Gallus gallus GALM, Aldose 1-epimerase [F1NZC0]

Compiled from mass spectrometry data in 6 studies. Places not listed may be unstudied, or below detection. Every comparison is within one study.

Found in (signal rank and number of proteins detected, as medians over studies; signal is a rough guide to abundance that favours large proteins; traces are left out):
• liver: rank 670 of 3300 (2 studies, 590 to 750)
• chondrogenic micromass culture: rank 2400 of 5900 (1 study)
• brain: rank 3200 of 6300 (1 study)
• bursa of Fabricius (Gallus gallus with Reticuloendotheliosis virus): rank 3200 of 5600 (1 study)
• DT40 cells: rank 3400 of 6100 (1 study)

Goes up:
• day 15 vs day 1 of chondrogenic culture [chondrogenic micromass cultures from chicken embryonic limb bud chondroprogenitor cells]: 3.2x (n=3)
• day 6 vs day 1 of chondrogenic culture [chondrogenic micromass cultures from chicken embryonic limb bud chondroprogenitor cells]: 3.2x (n=3)